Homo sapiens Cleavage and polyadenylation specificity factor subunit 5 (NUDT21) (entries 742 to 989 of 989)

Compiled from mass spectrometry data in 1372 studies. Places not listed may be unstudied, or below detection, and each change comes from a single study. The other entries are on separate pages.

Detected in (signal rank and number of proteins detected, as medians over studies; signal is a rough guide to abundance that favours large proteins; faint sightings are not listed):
- small airway: #1500 of 2600 (1 study)
- medulla oblongata: #1600 of 2900 (1 study)
- sensorimotor cortex: #1600 of 3200 (1 study)
- HFFF-TERT fibroblasts (Homo sapiens with Human betaherpesvirus 5): #2400 of 7000 (2 studies, 2100 to 2800)
- perirhinal cortex: #2100 of 4900 (1 study)
- kidney cortex: #2300 of 6200 (1 study)
- urinary bladder: #2000 of 4600 (1 study)
- intermediate monocytes: #1900 of 4100 (1 study)
- HCA2 fibroblasts: #1300 of 2000 (1 study)
- KBM-7 cells: #2600 of 7500 (1 study)
- cytotrophoblast progenitor cells: #1600 of 2900 (1 study)
- sonicate fluid: #1600 of 2700 (1 study)
- CHME3 cells: #1900 of 3800 (1 study)
- skeletal muscle fibers: #1700 of 3200 (1 study)
- H1975 cells: #1700 of 3000 (1 study)
- white matter: #2500 of 6900 (1 study)
- CA1 region of hippocampus: #2200 of 5300 (1 study)
- UPMM2 cells: #1700 of 3000 (1 study)
- ileum: #1800 of 3500 (1 study)
- NCI-H929 cells: #2800 of 8500 (1 study)
- anus: #1600 of 2600 (1 study)
- mitral valve: #1700 of 3000 (1 study)
- kidney tubulointerstitium: #2600 of 6800 (1 study)
- OMM2.5 cells: #1800 of 3400 (1 study)
- skeletal muscle: #1900 of 3700 (4 studies, 1300 to 2700)
- UPMM3 cells: #1800 of 3200 (1 study)
- limbal epithelial stem cells: #2000 of 4100 (1 study)
- adipocytes: #1700 of 3000 (1 study)
- SCaBER cells: #2400 of 5400 (1 study)
- WI-38 cells: #1600 of 2500 (1 study)
- SCC13 cells: #2100 of 4400 (1 study)
- uterine fluid: #1600 of 2400 (1 study)
- hepatocyte spheroids: #1900 of 3200 (3 studies, 1400 to 2000)
- hippocampus: #2200 of 4200 (3 studies, 2100 to 2400)
- HCCLM3 cells: #2500 of 5800 (1 study)
- left ventricle myocardium: #1800 of 2800 (1 study)
- aortic valve: #2100 of 3800 (1 study)
- SGBS preadipocytes: #1700 of 2600 (1 study)
- femoral artery: #2100 of 3600 (1 study)
- premotor cortex: #2100 of 3700 (1 study)
- K029A cells: #2800 of 6600 (1 study)
- thoracic aorta: #2900 of 6800 (1 study)
- left ventricle: #2500 of 5000 (5 studies, 2200 to 2800)
- olfactory mucosa: #2100 of 3300 (1 study)
- VL-17A cells: #2900 of 6100 (1 study)
- 2-cell embryo: #2900 of 6100 (1 study)
- right atrium: #2700 of 5200 (2 studies, 2400 to 3000)
- retinal pigment epithelium: #3200 of 7100 (1 study)
- left atrium: #2800 of 5300 (1 study)
- colon submucosa/wall: #2100 of 3000 (1 study)
- interventricular septum: #2800 of 5400 (1 study)
- right atrial appendage: #2400 of 3900 (1 study)
- substantia nigra: #2800 of 5000 (2 studies, 2400 to 3300)
- germinal vesicle oocytes: #3100 of 6000 (1 study)
- cultured breast cell line: #3800 of 6900 (1 study)
- mammary xenograft tumor (Homo sapiens with Mus musculus): #4100 of 8100 (1 study)
- liver spheroids: #3700 of 5900 (1 study)
- renal proximal tubular epithelial cells: #4200 of 7500 (1 study)
- renal proximal tubular epithelial cells (Homo sapiens with BK polyomavirus): #4200 of 7500 (1 study)
- urothelial cells (Homo sapiens with BK polyomavirus): #4300 of 7500 (1 study)
- urothelial cells: #4300 of 7500 (1 study)
- pleura: #3800 of 5500 (1 study)
- metastatic pancreatic ductal adenocarcinoma tumor: #4400 of 7000 (1 study)

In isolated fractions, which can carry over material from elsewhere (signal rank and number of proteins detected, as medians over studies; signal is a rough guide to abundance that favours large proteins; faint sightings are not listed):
- HEK293F cells, nucleus: #110 of 5100 (1 study)
- IMR-90 cells, soluble fraction: #200 of 7100 (1 study)
- MDS-L cells, nucleus: #110 of 2400 (1 study)
- U2OS cells, nucleus: #160 of 3100 (1 study)
- HEK293T cells, gel filtration complex fractions: #120 of 1500 (1 study)
- HEK293 cells, exported nanoparticle-condensate complexes: #160 of 2500 (1 study)
- HEK293 cells, Sarkosyl-soluble fraction: #200 of 3300 (1 study)
- HD-MB03 cells, nucleus: #170 of 2200 (1 study)
- HEK293T cells, FUS droplets: #200 of 2400 (1 study)
- SU-DHL-5 cells, chromatin: #240 of 3400 (1 study)
- REH cells, nucleus: #160 of 1400 (1 study)
- KE-37 cells, centrosomes: #260 of 3000 (1 study)
- MDA-MB-231 cells, nucleus: #320 of 4600 (1 study)
- COLO 205 cells, culture medium: #230 of 2200 (1 study)
- RPE1 cells, chromatin: #340 of 4600 (1 study)
- KBM-7 cells, chromatin: #300 of 3200 (1 study)
- IMR-90 cells, insoluble fraction: #470 of 7300 (1 study)
- U2OS cells, microtubule-enriched residue: #300 of 2800 (1 study)
- PC-3 cells, extracellular vesicles: #370 of 3600 (1 study)
- MCF7 cells, extracellular vesicles: #320 of 2600 (1 study)
- rhabdomyosarcoma cells, membranes: #420 of 4500 (1 study)
- BLaER1 cells, chromatin: #440 of 4800 (1 study)
- kidney organoids, cellular fraction: #400 of 4100 (1 study)
- SH-SY5Y cells, extracellular neuromelanin-like granules: #280 of 1900 (1 study)
- naive pluripotent stem cells, chromatin: #500 of 5600 (1 study)
- HT-29 cells, culture medium: #310 of 2200 (1 study)
- HEK293 cells, nucleoplasm: #410 of 3700 (2 studies, 320 to 500)
- LoVo cells, culture medium: #320 of 2100 (1 study)
- U2OS cells, chromatin: #420 of 3600 (2 studies, 160 to 680)
- induced pluripotent stem cells, culture medium: #290 of 1600 (1 study)
- HIPEC cells, extracellular vesicles: #350 of 2200 (1 study)
- Caco-2 cells, culture medium: #350 of 2200 (1 study)
- HCT116 cells, culture medium: #380 of 2400 (2 studies, 350 to 400)
- HL-60 cells, nucleus: #340 of 1900 (1 study)
- KG-1a cells, SMA-resistant membranes: #410 of 2700 (1 study)
- engineered vascular tissue, ECM-enriched extract (guanidine): #720 of 7800 (1 study)
- HCT116 cells, nucleus: #460 of 3100 (4 studies, 300 to 640)
- keratinocytes, integrin adhesion complexes: #320 of 1500 (1 study)
- HIPEC cells, extracellular vesicles (Homo sapiens with Human betaherpesvirus 5): #410 of 2300 (1 study)
- HEK293 cells, nucleus: #310 of 1200 (1 study)
- HEK293 cells, soluble fraction: #620 of 4300 (1 study)
- MIA PaCa-2 cells, membranes: #460 of 2300 (1 study)
- fetal cortex cerebroids, soluble ECM fraction: #520 of 2800 (1 study)
- HAP1 cells, nucleus: #490 of 2400 (1 study)
- glioblastoma cells, culture medium: #480 of 2300 (1 study)
- THP-1 cells, culture medium: #450 of 2000 (1 study)
- PC-3 cells, membranes: #690 of 4600 (1 study)
- kidney organoids, extracellular matrix: #620 of 3500 (1 study)
- H522 cells, culture medium: #370 of 1300 (1 study)
- K562 cells, NP-40-soluble fraction: #790 of 5400 (1 study)
- pancreatic cancer cell lines, nucleus: #580 of 2800 (1 study)
- pancreatic cancer cell lines, culture medium: #720 of 4100 (1 study)
- iPSC-derived cardiac fibroblast matrix, decellularized extracellular matrix: #850 of 5700 (1 study)
- fetal cortex cerebroids, cellular CHAPS-soluble fraction: #590 of 2700 (1 study)
- Jurkat cells, nucleus: #530 of 1900 (1 study)
- MEG-01 cells, secretome: #610 of 2300 (1 study)
- C-33 A cells, cytoplasm: #610 of 2300 (1 study)
- SW480 cells, culture medium: #780 of 3700 (2 studies, 340 to 1200)
- NGP cells, plasma membrane: #960 of 5500 (1 study)
- LAPC-4 cells, extracellular vesicles: #990 of 5600 (1 study)
- engineered vascular tissue, soluble extract: #1200 of 8100 (1 study)
- colorectal cancer cell lines, culture medium: #870 of 4100 (1 study)
- LNCaP cells, extracellular vesicles: #840 of 3800 (1 study)
- fibroblasts, nucleus: #1100 of 6600 (1 study)
- glioblastoma cells, mitochondria-associated membranes: #1200 of 7500 (1 study)
- colorectal cancer organoids, culture medium: #870 of 3700 (1 study)
- foreskin fibroblasts, nucleus: #950 of 4500 (1 study)
- lung cancer cell lines, culture medium: #940 of 4100 (1 study)
- HEK293 cells, cytosol: #860 of 3500 (1 study)
- LS1034 cells, culture medium: #1100 of 5700 (1 study)
- MDA-MB-468 cells, culture medium: #720 of 2400 (1 study)
- angular gyrus, sarkosyl-insoluble fraction: #1300 of 7500 (1 study)
- fibroblasts, nucleus (Homo sapiens with Murine respirovirus): #1200 of 6600 (1 study)
- 16HBE14o- cells, microvesicles: #980 of 3800 (1 study)
- myoblasts, membranes: #890 of 3000 (1 study)
- U2OS cells, mitochondrial membranes: #1000 of 3600 (1 study)
- HEK293 cells, chromatin: #1200 of 4500 (1 study)
- ASC52telo cells, extracellular vesicles: #1100 of 3700 (1 study)
- neuroblastoma xenograft, plasma membrane: #1300 of 4300 (1 study)
- foreskin fibroblasts, cytoplasm: #1500 of 5900 (1 study)
- retina, lysis buffer extract: #1300 of 4400 (1 study)
- HEK293F cells, cytoplasm: #1500 of 5700 (1 study)
- HEK293T cells, microsomes: #1600 of 5600 (1 study)
- A549 cells, early endosomes (Homo sapiens with Influenza A virus): #1800 of 7400 (1 study)
- A549 cells, late endosomes (Homo sapiens with Influenza A virus): #2100 of 7200 (1 study)

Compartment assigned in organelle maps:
- nucleus: U2OS cells, NCI-H1568 cells, NCI-H1975 cells, NCI-H2009 cells, NCI-H727 cells, HEK293 cells, SGBS adipocytes, SGBS preadipocytes, THP-1 cells, HCT116 cells, CFBE41o- cells

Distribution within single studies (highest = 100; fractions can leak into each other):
- bone cancer cell lines 100, endometrium cancer cell lines 88, autonomic ganglia cancer cell lines 78, upper aerodigestive tract cancer cell lines 77, down to kidney cancer cell lines 49
- embryoid bodies 100, induced pluripotent stem cells 81, foreskin fibroblasts 56
- embryonic stem cells 100, embryoid bodies 95, foreskin fibroblasts 51
- EBV B lymphoblastoid cells cell surface 100, RS4;11 cells cell surface 47, BV-173 cells cell surface 38, REH cells cell surface 34, down to KOPN-8 cells cell surface 25
- embryonic stem cells 100, 2102Ep cells 87, foreskin fibroblasts 47
- fractions of trophectoderm stem cells: whole 100, nanovesicles 76
- stromal vascular fraction 100, white adipose tissue 47, adipocytes 25
- Jurkat cells 100, NCI-H1975 cells 83, SK-MEL-147 cells 82, BLM cells 80, down to K562 cells 48
- pancreatic cancer cell lines culture medium 100, colorectal cancer cell lines culture medium 81, lung cancer cell lines culture medium 78, cancer-associated fibroblasts culture medium 54
- PANC-1 cells 100, PANC-1 and stellate cell co-culture 91
- PANC-1 and stellate cell co-culture 100, PANC-1 cells 80, pancreatic stellate cells 32
- fractions of neural stem cells: nucleus 100, whole 32, cytosol 21
- fractions of MDA-MB-231 cells: blebbisomes 100, small extracellular vesicles 87, large extracellular vesicles 78, motile vesicles 38

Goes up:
- PeS-9 (4 µM, 48 h) vs DMSO vehicle — human 22Rv1 prostate cancer cells — 2.1x (n=3)
- triple-negative breast tumor vs matched adjacent non-tumor tissue — surgically resected breast tissue from patients with triple-negative breast cancer — 2.1x (n=9)
- eosinophilic esophagitis vs healthy control — esophageal epithelial biopsies from adults — 1.8x (n=10)
- MG132 vs DMSO in cysteine-free medium — human HEK293T cells — 2.9x (n=4)
- MLN4924 vs DMSO in cysteine-free medium — human HEK293T cells — 2.4x (n=4)
- Ngn2-induced neurons (18 days) vs hiPSCs — human hiPSC-derived Ngn2-induced neurons vs human hiPSCs — 2x (n=2)
- iPSC 201B7 vs parental dermal fibroblasts — human induced pluripotent stem cells 201B7 vs human dermal fibroblasts HDF1388 in culture — 2.1x (n=3)
- aneurysm tissue without thrombus vs control aorta — infrarenal abdominal aorta tissue from human adults — 2.2x (n=5)
- activation for 6 h vs unstimulated — human Jurkat T cells — 1.8x (n=3)
- chronic BRAF-inhibitor resistant vs parental, both DMSO-treated — human K029A melanoma cells — 1.5x (n=3)
- hepatocellular carcinoma tumor vs adjacent non-tumor tissue — liver tissue from patients with hepatocellular carcinoma — 1.7x (n=124)
- hepatocellular carcinoma tumor vs matched adjacent non-tumor tissue — liver tissue of hepatocellular carcinoma patients — 1.5x (n=8)
- lung adenocarcinoma vs matched adjacent normal lung — surgically resected lung tissue from lung adenocarcinoma patients — 1.7x (n=22)
- doxycycline-induced expanded PABPN1 (Ala16) vs vehicle — soluble nuclear fraction of human MB135 myoblasts with inducible PABPN1 Ala16 — 1.5x (n=3)
- formalin-fixed paraffin-embedded vs fresh frozen preservation — WHO grade I meningioma tumour tissue from patients — 2.4x (n=8)
- 100 nM crenolanib vs DMSO control — extracellular vesicles secreted by human MOLM-14 acute myeloid leukemia cells — 1.5x (n=3)
- 10 nM crenolanib plus 50 nM HPI-1 vs DMSO control — extracellular vesicles secreted by human MOLM-14 acute myeloid leukemia cells — 1.4x (n=3)
- pancreatoblastoma vs normal — formalin-fixed paraffin-embedded pancreas tissue from people — 2.4x (n=9)
- pancreatoblastoma vs acinar cell carcinoma — formalin-fixed paraffin-embedded pancreas tissue from people — 1.7x (n=10)
- 7 days after wounding vs 1 day after wounding — full-thickness skin biopsies from leg wounds of healthy older adults — 1.3x (n=14)
- synovial sarcoma vs undifferentiated pleomorphic sarcoma — formalin-fixed paraffin-embedded soft tissue sarcoma tumours from patients — 1.6x (n=8)
- TNF plus Smac mimetic plus IDN-6556 (7 h) vs untreated — culture supernatant of human U937 cells — 2.4x (n=4)

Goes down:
- term vs second trimester gestation — extracellular vesicles isolated from human amniotic fluid — 2.9x (n=6)
- adipogenic differentiation (14 days) vs undifferentiated — human bone marrow-derived mesenchymal stromal cells expanded in culture — 2.2x (n=5)
- cortical organoids (BrainPhys medium) vs undifferentiated iPSCs — 10-week cortical organoids differentiated from human induced pluripotent stem cells vs human induced pluripotent stem cells (UCLiOO017-A-1 line) — 2.3x (n=3)
- 3D bioreactor vs 2D plate culture, supermeres — conditioned medium of human DiFi colorectal cancer cells — 2.7x (n=3)
- CSC-enriched spheroids in serum-free 3D culture vs adherent parental cells in serum-containing medium — human HCT116 colorectal cancer cells — 1.9x (n=3)
- Httex1 72Q vs Httex1 16Q — urea-soluble insoluble fraction of human HEK293 cells transfected with huntingtin exon 1 constructs — 2.1x (n=3)
- Torin2 (24 h) vs DMSO — human HMC3 microglial cells — 1.5x (n=3)
- 25 µM mitragynine (24 h) vs DMSO vehicle — human HT-29 colorectal adenocarcinoma cells — 1.9x (n=5)
- 50 µM mitragynine (24 h) vs DMSO vehicle — human HT-29 colorectal adenocarcinoma cells — 2x (n=5)
- ionizing radiation-induced senescence vs proliferating cells — human hTERT RPE-1 retinal pigment epithelial cells — 1.7x (n=4)
- day 40 neurons vs undifferentiated iPSCs — human iPSC-derived NGN2-induced glial-free excitatory neurons (igNeurons) differentiated from iPSCs — 2.2x (n=3)
- day 14 of neuronal induction vs undifferentiated iPSCs — human iPSC-derived cells carrying doxycycline-inducible NGN2, cultured feeder-free — 1.8x (n=3)
- day 17 of differentiation vs day 0 — human induced pluripotent stem cells differentiated into keratinocytes in culture — 1.5x (n=5)
- day 13 of differentiation vs day 0 iPSCs — human Ff-I01 iPSCs differentiated into hepatocyte-like cells in 2D culture — 1.7x (n=3)
- day 17 of differentiation vs day 0 iPSCs — human Ff-I01 iPSCs differentiated into hepatocyte-like cells in 2D culture — 2.3x (n=2)
- day 21 of differentiation vs day 0 iPSCs — human Ff-I01 iPSCs differentiated into hepatocyte-like cells in 2D culture — 2.3x (n=3)
- apalutamide-resistant vs parental — human LNCaP prostate cancer cells grown in 2D culture — 1.9x (n=3)
- ruxolitinib vs untreated, both in hypoxia (1% O2) — mitochondria isolated from human MCF-7 cells — 1.9x
- palbociclib (7 days) vs DMSO, in serum-containing medium — human MDA-MB-231 breast cancer cells — 2x (n=2)
- palbociclib (7 days) vs DMSO, serum-free medium for the last 24 h — human MDA-MB-231 breast cancer cells — 1.5x (n=3)
- day 59 duct-like organoids vs day 13 pancreatic progenitors — pancreatic cells differentiated in vitro from human embryonic stem cell line HUES8 — 1.3x (n=3)
- cisplatin-induced drug-resistant cells vs parental — single human PC3 prostate cancer cells — 1.7x (n=72)
- day 8 vs day 0 of neuronal induction, 2D culture — human ReNcell neural stem cells differentiated into neurons — 1.6x (n=2)
- day 18 vs day 0 of neuronal induction, 2D culture — human ReNcell neural stem cells differentiated into neurons — 1.4x (n=2)
- day 3 vs day 0 of neuronal induction, 3D culture — human ReNcell neural stem cells differentiated into neurons — 1.3x (n=2)
- day 8 vs day 0 of neuronal induction, 3D culture — human ReNcell neural stem cells differentiated into neurons — 1.6x (n=2)
- day 18 vs day 0 of neuronal induction, 3D culture — human ReNcell neural stem cells differentiated into neurons — 2.9x (n=2)
- palbociclib 6 days vs 2 days — human RPE1 cells arrested in G1 with palbociclib — 1.3x (n=3)
- enlarged cells vs contact-inhibited cells, both in palbociclib for 6 days — human RPE1 cells arrested in G1 with palbociclib — 1.3x (n=3)
- CPSF6 knockdown vs non-silencing control, both at 37 °C — human U-2 OS osteosarcoma cells — 2.4x (n=4)
- CPSF6 knockdown vs non-silencing control, both at 32 °C — human U-2 OS osteosarcoma cells — 2.4x (n=4)
- CPSF6 knockdown vs non-silencing control, both at 39 °C — human U-2 OS osteosarcoma cells — 2.3x (n=4)
- aging vs control — human WI-38 fibroblast cells — 1.8x

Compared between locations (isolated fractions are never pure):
- embryonal carcinoma cells vs foreskin fibroblasts — Homo sapiens — 1.9x higher (n=3)
- primary adipocytes vs stromal vascular fraction — Homo sapiens — 3.3x lower (n=7)
- density fraction 4 (endo-lysosomal-enriched EVs) vs fraction 1 (plasma membrane-enriched EVs) — extracellular vesicles isolated by density gradient from postmortem brain tissue of individuals with Alzheimer's disease — 2.2x lower (n=8)
- density fraction 8 vs fraction 1 — extracellular vesicles isolated by density gradient from postmortem brain tissue of individuals with Alzheimer's disease — 16x lower (n=5)
- CAF secretome vs colorectal cancer cell secretome — Homo sapiens culture medium — 1.4x lower (n=9)
- nucleus vs cytosol, resting cells — Homo sapiens CD4+ T cells — 2.4x higher (n=3)
- isolated cerebral vessels vs bulk cortical tissue — cortical brain tissue of healthy adult humans — 2.1x higher (n=4)
- nucleus vs cytoplasm in mock-infected cells — Homo sapiens cultured cells — 8.6x higher (n=4)
- exomeres vs extracellular vesicle pellet, 2D culture — conditioned medium of human DiFi colorectal cancer cells — 5.7x higher (n=3)
- supermeres vs extracellular vesicle pellet, 2D culture — conditioned medium of human DiFi colorectal cancer cells — 7.8x higher (n=3)
- embryonic stem cells vs foreskin fibroblasts — Homo sapiens — 2.1x higher (n=3)
- fibroblasts vs iPSCs — Homo sapiens — 1.4x lower (n=3)
- foreskin fibroblasts vs H9 embryonic stem cells — Homo sapiens — 1.6x lower (n=3)
- foreskin fibroblasts vs HS980 embryonic stem cells — Homo sapiens — 1.9x lower (n=3)
- nuclear vs cytoplasmic fraction, mock-infected — Homo sapiens foreskin fibroblasts — 2x higher (n=3)
- yellow vs red HAVOC partition — FFPE IDH-wild-type glioblastoma tissue sections — 1.7x lower (n=3)
- nuclear fraction vs cytoplasmic fraction — Homo sapiens HEK293F cells — 19x higher (n=4)
- microsomes vs cell lysate — human HEK293T cells expressing cleavable epitope-tagged REEP5 — 1.3x lower (n=3)
- microsomes vs cell lysate — human HEK293T cells expressing cleavable epitope-tagged SEC61b — 1.5x lower (n=3)
- neurites vs somata, wild-type ZNF804A — Homo sapiens iPSC-derived cortical neurons — 1.9x lower (n=5)
- CD44-negative GLAST-negative oligodendrocyte-like cells vs CD44-positive GLAST-positive astrocyte-like cells — sorted cells of the IDH1-mutant astrocytoma-derived line LGG275 after growth factor withdrawal — 2x higher (n=3)
- MoVes vs small EVs — extracellular vesicles from human MDA-MB-231 breast cancer cells — 2.1x lower (n=3)
- nucleus vs whole cell input — human neural stem cells — 3x higher (n=4)
- nucleus vs cytosol — human neural stem cells — 4.7x higher (n=4)
- stroma vs tumor epithelium — Homo sapiens — 2.8x lower (n=15)
- PC3 vs 22RV1 cells, both vehicle controls in full medium — Homo sapiens — 2.5x lower (n=2)
- skull vs pelvis — Homo sapiens — 1.8x lower (n=15)
- small extracellular vesicles vs cell lysate — human SW480 colorectal cancer cells — quantified only in SW480 lysate (n=3)
- small membrane-bound remnants vs cell lysate — human SW480 colorectal cancer cells — 3.6x lower (n=3)
- small membrane-bound remnants vs cell lysate — human SW620 colorectal cancer cells — 6.8x lower (n=3)
- whole adipose tissue vs stromal vascular fraction — Homo sapiens — 1.9x lower (n=7)